**Klebsiella pneumoniae hisJ – Histidine transport protein (ABC superfamily, peri_bind)**

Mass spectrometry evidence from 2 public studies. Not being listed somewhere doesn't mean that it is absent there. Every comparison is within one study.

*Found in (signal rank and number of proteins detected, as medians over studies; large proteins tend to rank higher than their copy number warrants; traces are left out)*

- cultured cells; rank 760 of 1900 (2 studies, 430 to 1100)

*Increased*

- PaDBS1R1-resistant Klebsiella pneumoniae grown in LB medium vs PaDBS1R1-sensitive Klebsiella pneumoniae grown in LB medium | resistant vs sensitive strain, both grown with 5.8 µmol/L PaDBS1R1 | 3.6-fold (n=3)

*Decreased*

- PaDBS1R1-sensitive Klebsiella pneumoniae grown in LB medium | PaDBS1R1 (5.8 µmol/L) vs untreated, in sensitive strain | 2.1-fold (n=3)